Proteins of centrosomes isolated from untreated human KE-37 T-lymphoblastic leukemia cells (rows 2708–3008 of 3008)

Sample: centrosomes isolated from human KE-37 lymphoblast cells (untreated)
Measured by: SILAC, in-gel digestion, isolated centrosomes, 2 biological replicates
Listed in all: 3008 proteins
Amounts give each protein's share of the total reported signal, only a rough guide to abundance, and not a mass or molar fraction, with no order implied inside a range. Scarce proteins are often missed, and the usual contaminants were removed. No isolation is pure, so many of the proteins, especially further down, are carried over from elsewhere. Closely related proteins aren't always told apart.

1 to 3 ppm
ABI gene family member 3 (ABI3) | known location: cytoplasm
Long-chain-fatty-acid--CoA ligase 6 (ACSL6) | known location: mitochondrion and peroxisome
1-acyl-sn-glycerol-3-phosphate acyltransferase epsilon (AGPAT5) | known location: endoplasmic reticulum and nucleus
Protein ELYS (AHCTF1) | known location: cytoplasm and nucleus
A-kinase anchor protein 8-like (AKAP8L) | known location: nucleus and pml body
RAC-beta serine/threonine-protein kinase (AKT2) | known location: cytoplasm and nucleus
Ankyrin repeat domain-containing protein 13A (ANKRD13A) | known location: cell membrane and late endosome
Annexin A1 (ANXA1) | known location: nucleus and cytoplasm
AP-2 complex subunit alpha-2 (AP2A2) | known location: cell membrane and membrane
AP-4 complex subunit sigma-1 (AP4S1) | known location: Golgi
Brefeldin A-inhibited guanine nucleotide-exchange protein 2 (ARFGEF2) | known location: cytoplasm and membrane
Rho GTPase-activating protein 19 (ARHGAP19) | known location: nucleus
Rho guanine nucleotide exchange factor 18 (ARHGEF18) | known location: cytoplasm and cytoskeleton
BAG family molecular chaperone regulator 5 (BAG5)
Bromodomain adjacent to zinc finger domain protein 1A (BAZ1A) | known location: nucleus
Bridging integrator 3 (BIN3) | known location: cytoplasm and cytoskeleton
Ribosome biogenesis protein BOP1 (BOP1) | known location: nucleus and nucleolus
3'(2'),5'-bisphosphate nucleotidase 1 (BPNT1)
Golgi-resident adenosine 3',5'-bisphosphate 3'-phosphatase (BPNT2) | known location: Golgi
Integrator complex assembly factor BRAT1 (BRAT1) | known location: nucleus and cytoplasm
Protein C10 (C12orf57) | known location: cytoplasm
Uncharacterized protein C5orf34 (C5orf34)
Carbonyl reductase [NADPH] 1 (CBR1) | known location: cytoplasm
Mitochondrial potassium channel (CCDC51) | known location: mitochondrion
Coiled-coil domain-containing protein 93 (CCDC93) | known location: early endosome
G2/mitotic-specific cyclin-B1 (CCNB1) | known location: cytoplasm and nucleus
Vacuolar fusion protein CCZ1 homolog (CCZ1/CCZ1B) | known location: lysosome
Cell division cycle protein 27 homolog (CDC27) | known location: nucleus and cytoplasm
Cell division cycle 5-like protein (CDC5L) | known location: nucleus and cytoplasm
Parafibromin (CDC73) | known location: nucleus
Chromosome transmission fidelity protein 8 homolog (CHTF8) | known location: nucleus
Chromatin target of PRMT1 protein (CHTOP) | known location: nucleus and nucleolus
Anamorsin (CIAPIN1) | known location: cytoplasm and nucleus
Dual specificity protein kinase CLK3 (CLK3) | known location: nucleus and cytoplasm
CCR4-NOT transcription complex subunit 10 (CNOT10) | known location: cytoplasm and nucleus
Conserved oligomeric Golgi complex subunit 1 (COG1) | known location: Golgi
Conserved oligomeric Golgi complex subunit 7 (COG7) | known location: Golgi
2-methoxy-6-polyprenyl-1,4-benzoquinol methylase, mitochondrial (COQ5) | known location: mitochondrion
Cleavage stimulation factor subunit 2 tau variant (CSTF2T/CSTF2) | known location: nucleus
Homeobox protein cut-like 1 (CUX1) | known location: nucleus
Uncharacterized protein CXorf38 (CXorf38)
Putative hydrolase DDAH2 (DDAH2) | known location: cytoplasm and mitochondrion
ATP-dependent RNA helicase DDX50 (DDX50) | known location: nucleus and nucleolus
DEP domain-containing protein 1B (DEPDC1B)
DNA fragmentation factor subunit beta (DFFB) | known location: cytoplasm and nucleus
DNA methyltransferase 1-associated protein 1 (DMAP1) | known location: nucleus and cytoplasm
Kinetochore-associated protein DSN1 homolog (DSN1) | known location: nucleus and chromosome
Elongation factor-like GTPase 1 (EFL1)
Elongator complex protein 2 (ELP2) | known location: cytoplasm and nucleus
ER membrane protein complex subunit 4 (EMC4) | known location: endoplasmic reticulum
ER membrane protein complex subunit 6 (EMC6) | known location: endoplasmic reticulum
Exocyst complex component 6B (EXOC6B)
Exosome complex component 10 (EXOSC10) | known location: cytoplasm and nucleus
Exosome complex component RRP43 (EXOSC8) | known location: cytoplasm and nucleus
Protein FAM210A (FAM210A) | known location: membrane and mitochondrion
Protein FAM83D (FAM83D) | known location: cytoplasm and cytoskeleton
Ferrochelatase, mitochondrial (FECH) | known location: mitochondrion
Mitochondrial fission 1 protein (FIS1) | known location: mitochondrion and peroxisome
Alpha-ketoglutarate-dependent dioxygenase FTO (FTO) | known location: nucleus and cytoplasm
Large ribosomal subunit protein mL64 (GADD45GIP1) | known location: mitochondrion and nucleus
Guanidinoacetate N-methyltransferase (GAMT)
GTPase IMAP family member 1 (GIMAP1) | known location: endoplasmic reticulum and Golgi
Nucleolar GTP-binding protein 2 (GNL2) | known location: nucleus and nucleolus
Aspartate aminotransferase, mitochondrial (GOT2) | known location: mitochondrion and cell membrane
GRB2-related adapter protein (GRAP) | known location: membrane and synapse
General transcription factor IIH subunit 2-like protein (GTF2H2C/GTF2H2) | known location: nucleus
E3 ubiquitin-protein ligase HERC2 (HERC2) | known location: cytoplasm and cytoskeleton
Heterogeneous nuclear ribonucleoprotein U-like protein 2 (HNRNPUL2) | known location: nucleus
HCLS1-binding protein 3 (HS1BP3)
(3R)-3-hydroxyacyl-CoA dehydrogenase (HSD17B8) | known location: mitochondrion
Putative heat shock protein HSP 90-beta 4 (HSP90AB4P) | known location: cytoplasm
Integrator complex subunit 14 (INTS14) | known location: nucleus
Isochorismatase domain-containing protein 1 (ISOC1)
Bifunctional arginine demethylase and lysyl-hydroxylase JMJD6 (JMJD6) | known location: nucleus and nucleoplasm
Kinesin-like protein KIF21B (KIF21B) | known location: cytoplasm and cytoskeleton
Kinesin-like protein KIF22 (KIF22) | known location: nucleus and cytoplasm
Importin subunit alpha-3 (KPNA4) | known location: cytoplasm and nucleus
Protein KTI12 homolog (KTI12)
La-related protein 4 (LARP4) | known location: cytoplasm and stress granule
DNA ligase 3 (LIG3) | known location: mitochondrion and nucleus
Protein lin-28 homolog B (LIN28B) | known location: nucleus and nucleolus
Lipoprotein lipase (LPL) | known location: cell membrane and secreted
Volume-regulated anion channel subunit LRRC8C (LRRC8C) | known location: cell membrane and endoplasmic reticulum
E3 ubiquitin-protein ligase listerin (LTN1) | known location: cytoplasm and cytosol
ADP-ribose glycohydrolase MACROD1 (MACROD1) | known location: nucleus
Transcription factor MafK (MAFK) | known location: nucleus
Microtubule-associated protein 1A (MAP1A) | known location: cytoplasm and cytoskeleton
Methyl-CpG-binding domain protein 3 (MBD3) | known location: nucleus and chromosome
Malate dehydrogenase, cytoplasmic (MDH1) | known location: cytoplasm and cytosol
Methylated-DNA--protein-cysteine methyltransferase (MGMT) | known location: nucleus
GATOR2 complex protein MIOS (MIOS) | known location: lysosome
Proliferation marker protein Ki-67 (MKI67) | known location: chromosome and nucleus
DNA mismatch repair protein Mlh1 (MLH1) | known location: nucleus and chromosome
Methylmalonyl-CoA mutase, mitochondrial (MMUT) | known location: mitochondrion and cytoplasm
DNA-3-methyladenine glycosylase (MPG) | known location: cytoplasm and mitochondrion
Mannose-6-phosphate isomerase (MPI) | known location: cytoplasm
Large ribosomal subunit protein mL55 (MRPL55) | known location: mitochondrion
Small ribosomal subunit protein uS17m (MRPS17) | known location: mitochondrion
Small ribosomal subunit protein mS25 (MRPS25) | known location: mitochondrion
RNA-binding protein Musashi homolog 2 (MSI2) | known location: cytoplasm
NADH-ubiquinone oxidoreductase chain 1 (MT-ND1) | known location: mitochondrion
Metastasis-associated protein MTA1 (MTA1) | known location: nucleus and cytoplasm
Transcription termination factor 3, mitochondrial (MTERF3) | known location: mitochondrion
Metaxin-1 (MTX1) | known location: membrane and mitochondrion
H/ACA ribonucleoprotein complex non-core subunit NAF1 (NAF1) | known location: cytoplasm and nucleus
Protein arginine methyltransferase NDUFAF7, mitochondrial (NDUFAF7) | known location: mitochondrion
NF-kappa-B inhibitor-interacting Ras-like protein 2 (NKIRAS2) | known location: cytoplasm
Tudor-interacting repair regulator protein (NUDT16L1) | known location: nucleus
Nuclear mitotic apparatus protein 1 (NUMA1) | known location: nucleus and nucleoplasm
Poly(A)-specific ribonuclease PARN (PARN) | known location: nucleus and cytoplasm
Pyruvate carboxylase, mitochondrial (PC) | known location: mitochondrion
[Pyruvate dehydrogenase (acetyl-transferring)] kinase isozyme 1, mitochondrial (PDK1) | known location: mitochondrion
[Pyruvate dehydrogenase [acetyl-transferring]]-phosphatase 1, mitochondrial (PDP1) | known location: mitochondrion
Astrocytic phosphoprotein PEA-15 (PEA15) | known location: cytoplasm
Profilin-2 (PFN2) | known location: cytoplasm and cytoskeleton
14 kDa phosphohistidine phosphatase (PHPT1) | known location: cytoplasm
Phosphatidylinositol 5-phosphate 4-kinase type-2 gamma (PIP4K2C) | known location: endoplasmic reticulum and cytoplasm
Perilipin-2 (PLIN2) | known location: membrane and lipid droplet
DNA polymerase delta catalytic subunit (POLD1) | known location: nucleus
Protein O-linked-mannose beta-1,4-N-acetylglucosaminyltransferase 2 (POMGNT2) | known location: endoplasmic reticulum
Serine/threonine-protein phosphatase 4 catalytic subunit (PPP4C) | known location: cytoplasm and nucleus
Pre-mRNA-splicing factor 38B (PRPF38B) | known location: nucleus
Phosphoribosyl pyrophosphate synthase-associated protein 1 (PRPSAP1)
Protein PRRC2C (PRRC2C) | known location: cytoplasm and stress granule
Exopolyphosphatase PRUNE1 (PRUNE1) | known location: cytoplasm and nucleus
Proteasome assembly chaperone 2 (PSMG2) | known location: nucleus
Proteasome assembly chaperone 3 (PSMG3)
Serine/threonine-protein phosphatase 2A activator (PTPA) | known location: cytoplasm and nucleus
Tyrosine-protein phosphatase non-receptor type 11 (PTPN11) | known location: cytoplasm and nucleus
Pseudouridylate synthase 1 homolog (PUS1) | known location: mitochondrion and nucleus
Sulfhydryl oxidase 1 (QSOX1) | known location: Golgi and secreted
Ras-related protein Rab-39B (RAB39B) | known location: cell membrane and cytoplasmic vesicle membrane
Rab5 GDP/GTP exchange factor (RABGEF1) | known location: cytoplasm and early endosome
DNA repair protein RAD51 homolog 1 (RAD51) | known location: nucleus and cytoplasm
RNA-binding protein 7 (RBM7) | known location: nucleus and nucleoplasm
REST corepressor 1 (RCOR1) | known location: nucleus
Retinol dehydrogenase 13 (RDH13) | known location: mitochondrion
RAD50-interacting protein 1 (RINT1) | known location: cytoplasm and endoplasmic reticulum
Required for meiotic nuclear division protein 1 homolog (RMND1) | known location: mitochondrion
Regulation of nuclear pre-mRNA domain-containing protein 2 (RPRD2)
Regulatory-associated protein of mTOR (RPTOR) | known location: lysosome and cytoplasm
Ribosomal RNA processing protein 1 homolog B (RRP1B) | known location: nucleus and nucleolus
Sentrin-specific protease 3 (SENP3) | known location: nucleus and nucleolus
Suppressor of IKBKE 1 (SIKE1) | known location: cytoplasm
Large neutral amino acids transporter small subunit 1 (SLC7A5) | known location: apical cell membrane and cell membrane
Telomerase-binding protein EST1A (SMG6) | known location: nucleus and nucleolus
Snurportin-1 (SNUPN) | known location: nucleus and cytoplasm
Speckle-type POZ protein (SPOP) | known location: nucleus and cytoplasm
Nesprin-3 (SYNE3) | known location: nucleus and rough endoplasmic reticulum
TBC1 domain family member 1 (TBC1D1) | known location: nucleus
Fructose-2,6-bisphosphatase TIGAR (TIGAR) | known location: cytoplasm and nucleus
Bax inhibitor 1 (TMBIM6) | known location: endoplasmic reticulum
Transmembrane protein 70, mitochondrial (TMEM70) | known location: mitochondrion
Thioredoxin-related transmembrane protein 1 (TMX1) | known location: endoplasmic reticulum and mitochondrion
TRAF3-interacting JNK-activating modulator (TRAF3IP3) | known location: cell membrane and Golgi
Trafficking protein particle complex subunit 13 (TRAPPC13)
Trafficking protein particle complex subunit 2-like protein (TRAPPC2L) | known location: cytoplasm and perinuclear region
E3 ubiquitin-protein ligase TRIM22 (TRIM22) | known location: cytoplasm and nucleus
E3 ubiquitin-protein ligase TRIM65 (TRIM65) | known location: cytoplasm
Thiosulfate:glutathione sulfurtransferase (TSTD1) | known location: cytoplasm and perinuclear region
Vesicle-associated membrane protein 4 (VAMP4) | known location: Golgi
WW domain-binding protein 11 (WBP11) | known location: nucleus and cytoplasm
WD repeat-containing protein 47 (WDR47) | known location: cytoplasm and cytoskeleton
Zinc finger CCCH-type with G patch domain-containing protein (ZGPAT) | known location: nucleus
E3 ubiquitin-protein ligase ZNF598 (ZNF598) | known location: cytoplasm and cytosol

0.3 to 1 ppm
Actin-related protein 6 (ACTR6) | known location: cytoplasm and cytoskeleton
A-kinase anchor protein 13 (AKAP13) | known location: cytoplasm and cytosol
Anaphase-promoting complex subunit 4 (ANAPC4) | known location: nucleus
Anaphase-promoting complex subunit 5 (ANAPC5) | known location: nucleus and cytoplasm
Alpha-tubulin N-acetyltransferase 1 (ATAT1) | known location: cytoplasm and membrane
V-type proton ATPase subunit F (ATP6V1F) | known location: cytoplasmic vesicle and secretory vesicle
Ataxin-3 (ATXN3) | known location: nucleus and lysosome
Zinc-alpha-2-glycoprotein (AZGP1) | known location: secreted
BRISC and BRCA1-A complex member 2 (BABAM2) | known location: cytoplasm and nucleus
Bcl-2-like protein 1 (BCL2L1) | known location: mitochondrion and cytoplasmic vesicle
Transmembrane protein C16orf54 (C16orf54) | known location: membrane
Chromobox protein homolog 1 (CBX1) | known location: nucleus
Cell division cycle protein 23 homolog (CDC23)
Cell division control protein 45 homolog (CDC45) | known location: nucleus and chromosome
CDKN2A-interacting protein (CDKN2AIP) | known location: nucleus and nucleoplasm
Ceramide transfer protein (CERT1) | known location: cytoplasm and Golgi
Nuclear envelope phosphatase-regulatory subunit 1 (CNEP1R1) | known location: nucleus and cytoplasm
COMM domain-containing protein 4 (COMMD4) | known location: cytoplasm and nucleus
COMM domain-containing protein 6 (COMMD6) | known location: nucleus and cytoplasm
Cytochrome c oxidase assembly protein COX20, mitochondrial (COX20) | known location: mitochondrion
DENN domain-containing protein 1C (DENND1C) | known location: cytoplasm and cytosol
Protein diaphanous homolog 3 (DIAPH3) | known location: cytoplasm and nucleus
DnaJ homolog subfamily C member 10 (DNAJC10) | known location: endoplasmic reticulum
DnaJ homolog subfamily C member 21 (DNAJC21) | known location: cytoplasm and nucleus
Dedicator of cytokinesis protein 7 (DOCK7) | known location: cell projection and axon
Sister chromatid cohesion protein DCC1 (DSCC1) | known location: nucleus
Dysbindin (DTNBP1) | known location: cytoplasm and cytoplasmic vesicle membrane
ETS-related transcription factor Elf-1 (ELF1) | known location: nucleus
Elongator complex protein 5 (ELP5) | known location: nucleus and cytoplasm
Elongator complex protein 6 (ELP6) | known location: cytoplasm and nucleus
FH1/FH2 domain-containing protein 1 (FHOD1) | known location: cytoplasm and cytoskeleton
Transcriptional repressor p66-alpha (GATAD2A/GATAD2B) | known location: nucleus and chromosome
DNA replication complex GINS protein SLD5 (GINS4) | known location: nucleus and chromosome
Cytokine-like nuclear factor N-PAC (GLYR1) | known location: nucleus and chromosome
HEAT repeat-containing protein 3 (HEATR3)
Hypoxia-inducible factor 1-alpha inhibitor (HIF1AN) | known location: nucleus and cytoplasm
BLOC-2 complex member HPS6 (HPS6) | known location: microsome membrane and cytoplasm
11-beta-hydroxysteroid dehydrogenase 1 (HSD11B1) | known location: endoplasmic reticulum
Heat shock factor protein 1 (HSF1) | known location: nucleus and cytoplasm
Huntingtin (HTT) | known location: cytoplasm and nucleus
Interferon-induced helicase C domain-containing protein 1 (IFIH1) | known location: cytoplasm and nucleus
Intraflagellar transport protein 74 homolog (IFT74) | known location: cell projection and cilium
Inverted formin-2 (INF2) | known location: cytoplasm and perinuclear region
Histone acetyltransferase KAT7 (KAT7) | known location: nucleus and chromosome
LIM domain only protein 7 (LMO7)
Leucine-zipper-like transcriptional regulator 1 (LZTR1) | known location: endomembrane system and recycling endosome
Target of rapamycin complex 2 subunit MAPKAP1 (MAPKAP1) | known location: cell membrane and endoplasmic reticulum
Methyl-CpG-binding domain protein 2 (MBD2) | known location: nucleus and chromosome
Mitochondrial fission factor (MFF) | known location: mitochondrion and peroxisome
Mitofusin-1 (MFN1) | known location: mitochondrion and cytoplasm
Mevalonate kinase (MVK) | known location: cytoplasm and peroxisome
Neurochondrin (NCDN) | known location: cytoplasm and cytosol
Negative elongation factor A (NELFA) | known location: nucleus
NF-kappa-B inhibitor epsilon (NFKBIE) | known location: cytoplasm
Nipped-B-like protein (NIPBL) | known location: nucleus and chromosome
Notchless protein homolog 1 (NLE1) | known location: nucleus and nucleolus
Nucleolar protein 10 (NOL10) | known location: nucleus and nucleolus
Nucleolar protein 14 (NOP14) | known location: nucleus and nucleolus
NSFL1 cofactor p47 (NSFL1C) | known location: nucleus and Golgi
Kinetochore-associated protein NSL1 homolog (NSL1) | known location: nucleus and chromosome
2-oxoglutarate dehydrogenase complex component E1 (OGDH/OGDHL) | known location: mitochondrion and nucleus
Partitioning defective 3 homolog (PARD3) | known location: cytoplasm and endomembrane system
Programmed cell death protein 5 (PDCD5)
High affinity 3',5'-cyclic-AMP phosphodiesterase 7A (PDE7A) | known location: cytoplasm and cytosol
Retrotransposon-derived protein PEG10 (PEG10) | known location: extracellular vesicle membrane and cytoplasm
Prefoldin subunit 4 (PFDN4) | known location: nucleus and cytoplasm
Phospholipase A-2-activating protein (PLAA) | known location: nucleus and cytoplasm
Probable thioesterase PNKD (PNKD) | known location: cell membrane and mitochondrion
DNA polymerase delta subunit 3 (POLD3) | known location: cytoplasm and nucleus
Protein phosphatase 1 regulatory inhibitor subunit 16B (PPP1R16B) | known location: cell membrane and nucleus
Protein arginine N-methyltransferase 3 (PRMT3) | known location: cytoplasm and cytosol
Peroxiredoxin-like 2A (PRXL2A) | known location: cytoplasm and secreted
PH and SEC7 domain-containing protein 4 (PSD4) | known location: cell membrane and cell projection
Phosphatidylserine synthase 1 (PTDSS1) | known location: endoplasmic reticulum
Ras-related protein Rab-4B (RAB4B) | known location: cell membrane and early endosome membrane
Ral GTPase-activating protein subunit beta (RALGAPB)
Probable arginine--tRNA ligase, mitochondrial (RARS2) | known location: mitochondrion
Ras association domain-containing protein 3 (RASSF3) | known location: cytoplasm and cytoskeleton
RalBP1-associated Eps domain-containing protein 1 (REPS1) | known location: membrane and clathrin-coated pit
Telomere-associated protein RIF1 (RIF1) | known location: nucleus and chromosome
Store-operated calcium entry-associated regulatory factor (SARAF) | known location: endoplasmic reticulum
Protein adenylyltransferase SelO, mitochondrial (SELENOO) | known location: mitochondrion
Actin-histidine N-methyltransferase (SETD3) | known location: cytoplasm and nucleus
NAD-dependent protein deacylase sirtuin-5, mitochondrial (SIRT5) | known location: mitochondrion and cytoplasm
Mitochondrial glutathione transporter SLC25A40 (SLC25A40) | known location: mitochondrion
Solute carrier family 35 member E1 (SLC35E1) | known location: membrane
Striatin-3 (STRN3) | known location: cytoplasm and membrane
SURP and G-patch domain-containing protein 2 (SUGP2) | known location: nucleus
Transcription elongation factor SPT5 (SUPT5H) | known location: nucleus
Synaptojanin-2 (SYNJ2) | known location: cytoplasm and cell membrane
Tuftelin-interacting protein 11 (TFIP11) | known location: cytoplasm and nucleus
THO complex subunit 1 (THOC1) | known location: nucleus and nucleoplasm
Cytotoxic granule associated RNA binding protein TIA1 (TIA1) | known location: nucleus and cytoplasm
Mitochondrial import inner membrane translocase subunit Tim13 (TIMM13) | known location: mitochondrion
Triokinase/FMN cyclase (TKFC)
Mitochondrial import receptor subunit TOM20 homolog (TOMM20) | known location: mitochondrion
Targeting protein for Xklp2 (TPX2) | known location: nucleus and cytoplasm
E3 ubiquitin-protein ligase TRIM32 (TRIM32) | known location: cytoplasm and mitochondrion
Tripartite motif-containing protein 46 (TRIM46) | known location: cell projection and axon
Thioredoxin reductase 1, cytoplasmic (TXNRD1) | known location: cytoplasm and nucleus
Ubiquitin-protein ligase E3A (UBE3A) | known location: cytoplasm and nucleus
Upstream-binding protein 1 (UBP1) | known location: nucleus
Ubiquitin carboxyl-terminal hydrolase 9Y (USP9Y)
Vacuolar protein sorting-associated protein 11 homolog (VPS11) | known location: endosome and late endosome membrane
Intermembrane lipid transfer protein VPS13A (VPS13A) | known location: mitochondrion and endoplasmic reticulum
Vacuolar protein sorting-associated protein 45 (VPS45) | known location: Golgi and endosome membrane
WD repeat-containing protein 11 (WDR11) | known location: cytoplasm and cytoskeleton
WD repeat-containing protein 46 (WDR46) | known location: nucleus and nucleolus
WD repeat-containing protein 74 (WDR74) | known location: nucleus and nucleolus
WD repeat-containing protein 81 (WDR81) | known location: early endosome membrane and late endosome membrane
Protein archease (ZBTB8OS)
mRNA decay activator protein ZFP36L2 (ZFP36L2) | known location: nucleus and cytoplasm

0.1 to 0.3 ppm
Protein argonaute-3 (AGO3/AGO2/AGO1/…) | known location: cytoplasm and p-body
ATPase family AAA domain-containing protein 2B (ATAD2B) | known location: nucleus
Caspase-2 (CASP2)
Death domain-containing protein CRADD (CRADD) | known location: cytoplasm and nucleus
Disks large homolog 3 (DLG3)
Golgin subfamily B member 1 (GOLGB1) | known location: Golgi
Lymphoid-specific helicase (HELLS) | known location: nucleus
Volume-regulated anion channel subunit LRRC8D (LRRC8D) | known location: cell membrane and endoplasmic reticulum
U3 small nucleolar ribonucleoprotein protein MPP10 (MPHOSPH10) | known location: nucleus and nucleolus
Mitochondrial carrier homolog 1 (MTCH1) | known location: mitochondrion
Pre-B-cell leukemia transcription factor-interacting protein 1 (PBXIP1) | known location: cytoplasm and cytoskeleton
Serine/threonine-protein phosphatase 4 regulatory subunit 3B (PPP4R3B/PPP4R3A) | known location: cytoplasm and cytoskeleton
Inactive tyrosine-protein kinase 7 (PTK7) | known location: membrane and cell junction
Phosphatidylglycerophosphatase and protein-tyrosine phosphatase 1 (PTPMT1) | known location: mitochondrion
Ran-binding protein 9 (RANBP9) | known location: cytoplasm and nucleus
Ribonucleoprotein PTB-binding 2 (RAVER2) | known location: nucleus and cytoplasm
Regulator of G-protein signaling 3 (RGS3) | known location: cytoplasm and nucleus
RAB7A-interacting MON1-CCZ1 complex subunit 1 (RIMOC1) | known location: cytoplasm and cytosol
Protein S100-A10 (S100A10)
Toll-interacting protein (TOLLIP) | known location: cytoplasm and endosome
WASH complex subunit 2C (WASHC2C/WASHC2A) | known location: early endosome membrane and cell membrane

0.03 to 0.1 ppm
TATA-binding protein-associated factor 172 (BTAF1) | known location: nucleus
Glutamate-rich protein 1 (ERICH1)
Tubulin delta chain (TUBD1) | known location: nucleus and cytoplasm